**At4g22670 (FAM10 family protein At4g22670) in Arabidopsis thaliana**

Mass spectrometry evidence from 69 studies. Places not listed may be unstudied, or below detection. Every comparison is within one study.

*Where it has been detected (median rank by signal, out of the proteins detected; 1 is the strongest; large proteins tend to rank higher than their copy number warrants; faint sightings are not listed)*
  mature pollen — no. 250 of 3700 (1 study)
  cell suspension culture — no. 380 of 4800 (1 study)
  cultured cells — no. 400 of 3500 (3 studies, 330 to 630)
  seedling — no. 570 of 3900 (20 studies, middle half 450 to 800)
  root — no. 760 of 4800 (7 studies, 180 to 2800)
  leaf — no. 570 of 2500 (15 studies, middle half 510 to 730)
  whole plant — no. 790 of 4600 (5 studies, 240 to 960)
  dry seed — no. 630 of 2800 (1 study)
  leaf epidermis (Arabidopsis thaliana with Fusarium graminearum) — no. 720 of 3600 (1 study)
  leaf epidermis — no. 780 of 3700 (1 study)
  shoot — no. 820 of 4100 (6 studies, 380 to 1100)
  seed — no. 510 of 1400 (3 studies, 470 to 1300)
  rosette — no. 810 of 3100 (4 studies, 320 to 1200)
  seedling (Arabidopsis thaliana with Actinacidiphila cocklensis) — no. 940 of 2400 (1 study)
  seedling (Arabidopsis thaliana with Actinacidiphila bryophytorum) — no. 1000 of 2400 (1 study)

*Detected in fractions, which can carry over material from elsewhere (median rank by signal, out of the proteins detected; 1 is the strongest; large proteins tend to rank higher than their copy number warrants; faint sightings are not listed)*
  cell suspension culture, soluble fraction — no. 240 of 6000 (1 study)
  seedling, heat-stable proteome — no. 110 of 650 (1 study)
  germinating seed, heat-stable proteome — no. 100 of 490 (1 study)
  seed, polysomes — no. 450 of 5300 (1 study)
  leaf, membranes — no. 290 of 2000 (2 studies, 110 to 480)
  hypocotyl, cytosol — no. 630 of 2900 (1 study)
  chloroplasts — no. 890 of 3700 (1 study)
  seed, monosomes — no. 1600 of 6300 (1 study)

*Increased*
  combined high light and chilling stress (72 h) vs control conditions, in Col-0 — rosette leaves of Arabidopsis thaliana Col-0 plants — quantified only in Col-0 stress (n=3)
  iron deficiency vs control — rosette leaves of hydroponically grown Arabidopsis thaliana Col-0 plants — 1.7-fold (n=4)
  pNHP1 line vs wild type — leaves of 28-day-old Arabidopsis thaliana plants — 2.3-fold (n=3)
  pNHP2 line vs wild type — leaves of 28-day-old Arabidopsis thaliana plants — 2.2-fold (n=3)
  Cvi-0 vs Col-0, imbibed seeds, polysomal fraction — seeds of Arabidopsis thaliana accession Cvi-0 vs seeds of Arabidopsis thaliana accession Col-0 — 2.4-fold (n=3)
  var1-1 mutant vs wild type, under cold stress at 12 °C — whole Arabidopsis thaliana plants — 1.7-fold (n=3)

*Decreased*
  1 µM Br-2',3'-cAMP vs mock, 30 min — Arabidopsis thaliana Col-0 seedlings grown in liquid culture — 2-fold (n=4)

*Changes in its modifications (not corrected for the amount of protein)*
  S63 phosphorylation (Q93YR3): phosphate vs phosphate-starved — Arabidopsis thaliana suspension cell cultures — 2.9-fold lower (n=4)
  S63 phosphorylation (Q93YR3): phosphate vs phosphite — Arabidopsis thaliana suspension cell cultures — 2.9-fold lower (n=3)
  S89 phosphorylation (Q93YR3): phosphate vs phosphate-starved — Arabidopsis thaliana suspension cell cultures — 4.2-fold lower (n=4)
  S89 phosphorylation (Q93YR3): phosphate vs phosphite — Arabidopsis thaliana suspension cell cultures — 8.7-fold lower (n=3)